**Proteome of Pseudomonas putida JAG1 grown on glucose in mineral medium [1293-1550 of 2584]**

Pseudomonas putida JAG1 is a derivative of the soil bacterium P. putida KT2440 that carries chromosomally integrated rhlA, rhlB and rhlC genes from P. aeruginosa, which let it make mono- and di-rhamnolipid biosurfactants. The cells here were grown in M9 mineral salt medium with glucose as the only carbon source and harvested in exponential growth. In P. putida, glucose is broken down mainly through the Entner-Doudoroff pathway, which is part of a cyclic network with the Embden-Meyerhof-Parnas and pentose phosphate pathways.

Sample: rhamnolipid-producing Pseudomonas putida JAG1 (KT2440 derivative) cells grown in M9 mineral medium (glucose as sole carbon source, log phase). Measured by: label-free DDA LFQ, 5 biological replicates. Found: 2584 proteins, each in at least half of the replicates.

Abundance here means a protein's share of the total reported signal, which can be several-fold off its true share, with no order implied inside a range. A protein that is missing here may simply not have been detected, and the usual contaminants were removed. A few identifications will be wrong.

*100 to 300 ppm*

| Gene | Accession | Description |
| --- | --- | --- |
| agmR | Q88JI4 | Glycerol metabolism activator |
| aroK | Q88CV1 | Shikimate kinase |
| ccmE | Q88EX9 | Cytochrome c-type biogenesis protein CcmE |
| cpoB | P0A130 | Cell division coordinator CpoB |
| czcR-I | Q88RV0 | Two component heavy metal response regulator |
| estC | Q88NS7 | Carboxylesterase |
| fruK | Q88PQ4 | Phosphofructokinase |
| gacS | Q88MC3 | histidine kinase |
| gcvP1 | Q88P65 | Glycine dehydrogenase (decarboxylating) 1 |
| glgX | Q88FN4 | Glycogen debranching enzyme |
| hemF | Q88RQ6 | Oxygen-dependent coproporphyrinogen-III oxidase |
| hexR | Q88P32 | HTH-type transcriptional regulator HexR |
| hprA | Q88PT6 | Glycerate dehydrogenase |
| ligA | Q88F25 | DNA ligase |
| nudC | Q88FQ8 | NAD-capped RNA hydrolase NudC |
| PP_0063 | Q88RR6 | Lipid A biosynthesis lauroyl acyltransferase |
| PP_0982 | Q88P71 | Lipopolysaccharide export system permease protein LptF |
| PP_1218 | Q88NI9 | Acyl-CoA thioesterase |
| PP_1454 | Q88MW4 | Gamma carbonic anhydrase family protein |
| PP_1821 | Q88LV6 | Glutathione S-transferase family protein |
| PP_2646 | Q88JK3 | DUF2493 domain-containing protein |
| PP_2827 | Q88J22 | Alcohol dehydrogenase, zinc-containing |
| PP_2855 | Q88IZ4 | Peptidase C39 domain-containing protein |
| PP_3249 | Q88HV4 | Oxidoreductase |
| PP_3622 | Q88GU5 | Isoquinoline 1-oxidoreductase, beta subunit |
| PP_3804 | Q88GC0 | Metal ABC transporter substrate-binding protein |
| PP_3806 | Q88GB8 | Hydrolase, isochorismatase family |
| PP_4421 | Q88EN3 | Aminotransferase |
| PP_4692 | Q88DX6 | Aminotransferase |
| PP_4802 | Q88DM3 | UPF0250 protein PP_4802 |
| PP_4819 | Q88DK6 | Zinc finger/thioredoxin putative domain-containing protein |
| PP_4921 | Q88DA6 | Transporter, NCS1 nucleoside transporter family |
| PP_5332 | Q88C51 | Putative glucose-6-phosphate 1-epimerase |
| PP_5353 | Q88C30 | Tim44-like domain-containing protein |
| PP_5477 | A0A140FW30 | Uncharacterized protein |
| PP_5587 | A0A140FWD5 | DUF560 domain-containing protein |
| pxpA2 | Q88E89 | 5-oxoprolinase subunit A 2 |
| rhlE-I | Q88DQ7 | ATP-dependent RNA helicase |
| ribE | Q88QH8 | Riboflavin synthase |
| rnt | Q88NW8 | Ribonuclease T |
| trmA | Q88E14 | tRNA/tmRNA (uracil-C(5))-methyltransferase |
| tsaB | Q88MR3 | tRNA threonylcarbamoyladenosine biosynthesis protein TsaB |
| uvrA | Q88QK7 | UvrABC system protein A |
| ycfH | Q88LG6 | tRNA D-aminoacylase |
| ydcP | Q88H64 | Peptidase |

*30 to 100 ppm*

| Symbol | Accession | Protein |
| --- | --- | --- |
| aat | Q88FS7 | Leucyl/phenylalanyl-tRNA--protein transferase |
| alkB | Q88HF9 | Alpha-ketoglutarate-and Fe(II)-dependent dioxygenase |
| alkT | Q88C69 | Rubredoxin-NAD(+) reductase |
| apaG | Q88QT7 | Protein ApaG |
| arcD-I | Q88P51 | Arginine/ornithine antiporter |
| betB | Q88CW7 | Betaine aldehyde dehydrogenase |
| betT-III | Q88FX0 | Choline/carnitine/betaine transporter BetTC |
| bioF | Q88QX1 | 8-amino-7-oxononanoate synthase |
| bioH | Q88QX0 | Pimeloyl-[acp] methyl ester esterase |
| cadA-III | Q88CP1 | Cadmium translocating P-type ATPase |
| cbcV | Q88R40 | Choline / betaine / carnitine ABC transporter-ATP binding subunit |
| clpS | Q88FS4 | ATP-dependent Clp protease adapter protein ClpS |
| codA | Q88I13 | Cytosine deaminase / isoguanine deaminase |
| copR-II | Q88C00 | Transcriptional activator protein |
| copS | Q88BZ9 | Sensor protein |
| coq7 | Q88QR1 | 3-demethoxyubiquinol 3-hydroxylase |
| cysG | Q88FT3 | Siroheme synthase |
| czcB-I | Q88RT5 | Cobalt-zinc-cadmium resistance protein |
| dadX | Q88CB2 | Alanine racemase, catabolic |
| dbpA | Q88D75 | ATP-dependent RNA helicase, specific for 23S rRNA |
| dnaB | Q88DF2 | Replicative DNA helicase |
| dnaX | Q88F30 | DNA polymerase III subunit gamma/tau |
| dppB | Q88PG9 | Dipeptide ABC transporter-putative membrane subunit |
| dppD | Q88PH1 | ABC-type dipeptide transporter |
| dusA | Q88KX0 | tRNA-dihydrouridine(20/20a) synthase |
| dut | Q88C95 | Deoxyuridine 5'-triphosphate nucleotidohydrolase |
| estB | Q88NB6 | Carboxylesterase 2 |
| etp | Q88LM6 | protein-tyrosine-phosphatase |
| eutC | Q88QF2 | Ethanolamine ammonia-lyase small subunit |
| fabZ | Q88MG9 | 3-hydroxyacyl-[acyl-carrier-protein] dehydratase FabZ |
| fadD-II | Q88EB6 | Long-chain-fatty-acid--CoA ligase |
| fdhA | Q88R06 | Formaldehyde dehydrogenase |
| fliA | Q88EW1 | RNA polymerase sigma factor FliA |
| fliD | Q88ES7 | Flagellar hook-associated protein 2 |
| fliM | Q88EU5 | Flagellar motor switch protein FliM |
| fliS | Q88ES8 | Flagellar secretion chaperone FliS |
| folA | Q88CP8 | Dihydrofolate reductase |
| folB | Q88QU4 | 7,8-dihydroneopterin aldolase |
| folM | Q88E36 | Dihydromonapterin reductase |
| ftsI | Q88N82 | Peptidoglycan D,D-transpeptidase FtsI |
| ftsK | Q88FS8 | DNA translocase FtsK |
| gcvP2 | Q88CI9 | Glycine dehydrogenase (decarboxylating) 2 |
| glnQ | Q88D07 | Glutamine transport ATP-binding protein GlnQ |
| glpD | Q88NY0 | Glycerol-3-phosphate dehydrogenase |
| glyA1 | Q88R12 | Serine hydroxymethyltransferase 1 |
| gmhA | Q88N89 | Phosphoheptose isomerase |
| hbdH | Q88IC6 | 3-hydroxybutyrate dehydrogenase |
| hda | Q88MA6 | Regulator of DnaA that prevents premature reinitiation of DNA replication |
| hemA | Q88PW6 | Glutamyl-tRNA reductase |
| hemH | Q88PV4 | Ferrochelatase |
| hflD | Q88FR8 | High frequency lysogenization protein HflD homolog |
| hglS | Q88CC1 | 2-oxoadipate dioxygenase/decarboxylase |
| hisP | Q88EI0 | Histidine lysine / arginine / ornithine ABC transporter-ATP binding subunit |
| ihfA | P0A126 | Integration host factor subunit alpha |
| iscR | Q88PK9 | DNA-binding transcriptional dual regulator 2Fe-2S cluster IscR |
| lldD | Q88DT3 | L-lactate dehydrogenase |
| lolB | Q88PX4 | Outer-membrane lipoprotein LolB |
| lpd | Q88C17 | Dihydrolipoyl dehydrogenase |
| maf-2 | Q88LM1 | 7-methyl-GTP pyrophosphatase |
| metN1 | Q88RL5 | Methionine import ATP-binding protein MetN 1 |
| moeB | Q88PW3 | Molybdopterin-synthase adenylyltransferase |
| mqo3 | Q88IS4 | Probable malate:quinone oxidoreductase 3 |
| msbA | Q88D92 | ATP-dependent lipid A-core flippase |
| murU | Q88QT2 | N-acetylmuramate alpha-1-phosphate uridylyltransferase |
| Nuh | Q88K32 | Ribonucleoside hydrolase |
| parE | Q88DB2 | DNA topoisomerase 4 subunit B |
| pcaD | Q88N36 | 3-oxoadipate enol-lactonase 2 |
| phaC-II | Q88D23 | Poly(3-hydroxyalkanoate) polymerase 2 |
| PP_0019 | Q88RW0 | Transcriptional regulator |
| PP_0058 | Q88RS1 | 1-acyl-sn-glycerol-3-phosphate acyltransferase |
| PP_0088 | Q88RP1 | Alkanal monooxygenase |
| PP_0103 | Q88RM6 | Cytochrome c oxidase subunit 2 |
| PP_0165 | Q88RG5 | GGDEF domain protein |
| PP_0178 | Q88RF2 | Efflux pump |
| PP_0308 | Q88R26 | Dipeptidase |
| PP_0408 | Q88QT0 | Hydrolase or acyltransferase |
| PP_0500 | Q88QJ2 | dTDP-4-dehydrorhamnose reductase |
| PP_0501 | Q88QJ1 | NAD-dependent epimerase/dehydratase family protein |
| PP_0563 | Q88QD1 | diguanylate cyclase |
| PP_0580 | Q88QB4 | MaoC domain protein |
| PP_0657 | Q88Q41 | Amino acid ABC transporter, periplasmic amino acid-binding protein |
| PP_0725 | Q88PX3 | Conserved hypothetical TPR repeat protein |
| PP_0742 | Q88PV6 | Renalase |
| PP_0747 | Q88PV1 | Hypoxanthine-guanine phosphoribosyltransferase |
| PP_0862 | Q88PI8 | PKHD-type hydroxylase PP_0862 |
| PP_0914 | Q88PD6 | GGDEF domain protein |
| PP_1056 | Q88NZ7 | Iron-chelator utilization protein |
| PP_1078 | Q88NX5 | ABC transporter, ATP-binding protein |
| PP_1087 | Q88NW6 | Outer membrane protein, OmpA family |
| PP_1120 | Q88NT4 | LysR family transcriptional regulator |
| PP_1359 | Q88N57 | Membrane protein FxsA |
| PP_1392 | Q88N24 | NAD-binding protein |
| PP_1398 | Q88N18 | Flavin reductase like domain-containing protein |
| PP_1406 | Q88N10 | DUF4917 domain-containing protein |
| PP_1475 | Q88MU3 | CAIB/BAIF family protein |
| PP_1494 | Q88MS4 | diguanylate cyclase |
| PP_1510 | Q88MR0 | Carboxyvinyl-carboxyphosphonate phosphorylmutase |
| PP_1549 | Q88MM2 | Transcriptional regulator, Cro/CI family |
| PP_1622 | Q88ME9 | Metallopeptidase, M23B subfamily |
| PP_1666 | Q88MA8 | DUF2066 domain-containing protein |
| PP_1793 | Q88LY3 | Glycosyl transferase, group 2 family protein |
| PP_1794 | Q88LY2 | DUF4214 domain-containing protein |
| PP_1806 | Q88LX1 | Arabinose 5-phosphate isomerase |
| PP_1824 | Q88LV3 | Smr domain protein |
| PP_1832 | Q88LU5 | Oxidase |
| PP_1855 | Q88LS3 | Uncharacterized protein |
| PP_1865 | Q877V8 | Transposase |
| PP_1898 | Q88LN1 | MotA/TolQ/ExbB proton channel family protein |
| PP_1968 | Q88LG5 | TetR family transcriptional regulator |
| PP_2076 | Q88L59 | Toxin VasX N-terminal region domain-containing protein |
| PP_2088 | Q88L47 | RNA polymerase sigma factor SigX |
| PP_2147 | Q88KZ2 | Peptidoglycan-binding protein CsiV |
| PP_2153 | Q88KY6 | PilZ domain-containing protein |
| PP_2164 | Q88KX5 | PilZ domain-containing protein |
| PP_2310 | Q88KI0 | Methyl-accepting chemotaxis transducer |
| PP_2352 | Q88KD8 | Cell division protein ZapE |
| PP_2359 | Q88KD1 | Type 1 pili subunit CsuA/B protein |
| PP_2387 | Q88KA3 | SGNH/GDSL hydrolase family protein |
| PP_2389 | Q88KA1 | YqcI/YcgG family protein |
| PP_2474 | Q88K19 | Glutathione S-transferase family protein |
| PP_2486 | Q88K07 | NADH-dependent flavin oxidoreductase, Oye family |
| PP_2538 | Q88JV9 | Uncharacterized protein |
| PP_2652 | Q88JJ7 | Hydratase/decarboxylase |
| PP_2676 | Q88JH3 | Periplasmic binding protein |
| PP_2677 | Q88JH2 | Quinoprotein dehydrogenase-associated SoxYZ-like carrier |
| PP_2950 | Q88IP9 | Nuclear transport factor 2 family protein |
| PP_3093 | Q88IA6 | Type VI secretion system baseplate subunit TssK |
| PP_3104 | Q88I95 | Uncharacterized protein |
| PP_3138 | Q88I63 | VirK domain protein |
| PP_3140 | Q88I61 | Glycosyl transferase, group 2 family protein |
| PP_3415 | Q88HE5 | Transcriptional regulator, LacI family |
| PP_3546 | Q88H19 | histidine kinase |
| PP_3637 | Q88GT1 | Sulfonate ABC transporter, ATP-binding protein |
| PP_3705 | Q88GL6 | GAF domain-containing protein |
| PP_3720 | Q88GK1 | NAD(P)H quinone oxidoreductase |
| PP_3801 | Q88GC3 | Cation ABC transporter, periplasmic cation-binding protein |
| PP_3825 | Q88GA0 | DUF1883 domain-containing protein |
| PP_3909 | Q88G17 | Uncharacterized protein |
| PP_3926 | Q88G00 | Short-chain dehydrogenase |
| PP_3997 | Q88FT5 | Glycosyl transferase |
| PP_4018 | Q88FR5 | Acetyltransferase, GNAT family |
| PP_4032 | Q88FQ5 | Outer membrane lipoprotein Blc |
| PP_4115 | Q88FI1 | Uncharacterized protein |
| PP_4260 | Q88F39 | FixH family protein |
| PP_4277 | Q88F22 | Transcriptional regulator, GntR family |
| PP_4447 | Q88EL5 | DUF4297 domain-containing protein |
| PP_4523 | Q88EE2 | Agmatinase |
| PP_4554 | Q88EB2 | Activator of Hsp90 ATPase homologue 1-like C-terminal domain-containing protein |
| PP_4563 | Q88EA3 | S1 motif domain-containing protein |
| PP_4575 | Q88E91 | Urea amidolyase-related protein |
| PP_4594 | Q88E72 | Cystathionine gamma-synthase |
| PP_4602 | Q88E65 | Transcriptional regulator, AraC family |
| PP_4785 | Q88DN9 | Sel1 repeat family protein |
| PP_4786 | Q88DN8 | DUF1820 family protein |
| PP_4799 | Q88DM6 | Muramoyltetrapeptide carboxypeptidase |
| PP_4971 | Q88D56 | Membrane-bound lytic murein transglycosylase A |
| PP_5055 | Q88CX5 | Sulfurtransferase |
| PP_5112 | Q88CR8 | Processin peptidase |
| PP_5113 | Q88CR7 | Predicted Zn-dependent peptidases |
| PP_5114 | Q88CR6 | Ribosomal RNA small subunit methyltransferase D |
| PP_5252 | Q88CC9 | Amidohydrolase 3 domain-containing protein |
| PP_5276 | Q88CA5 | Phospholipase D family protein |
| PP_5328 | Q88C55 | Phosphate transport system permease protein |
| PP_5350 | Q88C33 | Transcriptional regulator, RpiR family |
| PP_5392 | Q88BZ1 | Beta-propeller fold lactonase family protein |
| PP_5449 | A0A140FVZ9 | Lipoprotein |
| PP_5463 | A0A140FW12 | Uncharacterized protein |
| PP_5538 | A0A140FW92 | ABC transporter, substrate-binding protein |
| PP_5551 | A0A140FWA4 | Uncharacterized protein |
| PP_5561 | A0A140FWB4 | Type VI secretion system-associated protein TagF |
| PP_5578 | A0A140FWC8 | DUF4303 domain-containing protein |
| prpD | Q88KF2 | 2-methylcitrate dehydratase |
| pstB2 | Q88C57 | Phosphate import ATP-binding protein PstB 2 |
| pta | Q88PS4 | Phosphate acetyltransferase |
| pvdD | Q88F79 | Non-ribosomal peptide synthetase |
| pvdM | Q88F85 | Dipeptidase |
| pydP | Q88FQ2 | PydP transporter, NCS1 nucleoside transporter family |
| queD | Q88KE9 | 6-carboxy-5,6,7,8-tetrahydropterin synthase |
| radA | Q88E24 | DNA repair protein RadA |
| ribD | Q88QH9 | Riboflavin biosynthesis protein RibD |
| rimK | Q88R85 | Probable alpha-L-glutamate ligase |
| rluC | A0A140FW35 | Pseudouridine synthase |
| rnd | Q88E75 | Ribonuclease D |
| rnk | Q88CF8 | Regulator of nucleotide diphosphokinase |
| rsmB | Q88RR3 | Ribosomal RNA small subunit methyltransferase B |
| rsmE | Q88D43 | Ribosomal RNA small subunit methyltransferase E |
| ruvA | Q88NJ1 | Holliday junction branch migration complex subunit RuvA |
| sbcD | Q88LB0 | Nuclease SbcCD subunit D |
| smc | Q88F23 | Chromosome partition protein Smc |
| soxG | Q88R08 | Sarcosine oxidase subunit gamma |
| spoT | Q88C81 | guanosine-3,5-bis(diphosphate) 3-diphosphatase |
| spuH | Q88CK3 | Spermidine/putrescine ABC transporter-permease subunit |
| tatD | Q88KH9 | Mg-dependent cytoplasmic DNase / RNase |
| tpm | Q88LQ9 | Thiopurine S-methyltransferase |
| treZ | Q88FN8 | Malto-oligosyltrehalose trehalohydrolase |
| trhO | Q88M17 | tRNA uridine(34) hydroxylase |
| trmL | Q88CX8 | tRNA (cytidine(34)-2-O)-methyltransferase |
| trpF | Q88LE0 | N-(5'-phosphoribosyl)anthranilate isomerase |
| tsaC | Q88RQ9 | Threonylcarbamoyl-AMP synthase |
| tsaD | Q88QU6 | tRNA N6-adenosine threonylcarbamoyltransferase |
| ubiB | A0A140FWS4 | Probable protein kinase UbiB |
| ubiD | Q88CG8 | 3-octaprenyl-4-hydroxybenzoate carboxy-lyase |
| uvrB | Q88LF9 | UvrABC system protein B |
| uvrD | Q88C31 | DNA 3-5 helicase |
| visC | Q88CI4 | Oxidoreductase involved in anerobic synthesis of ubiquinone, FAD/NAD(P)-binding domain |
| waaF | Q88QZ3 | lipopolysaccharide heptosyltransferase II |
| waaG | Q88QZ1 | Lipopolysaccharide glucosyltransferase I |
| wbpY | Q88LX6 | Glycosyl transferase WbpY |
| ybiT | Q88IR3 | ATP-binding component of a transport system |
| yciI | Q88EG3 | Enzyme |
| ydcS | Q88MT2 | Polyamine ABC transporter, periplasmic polyamine-binding protein |
| yhfA | Q88QR3 | OsmC family protein |
| yjdM | Q88Q12 | Alkylphosphonate utilization protein |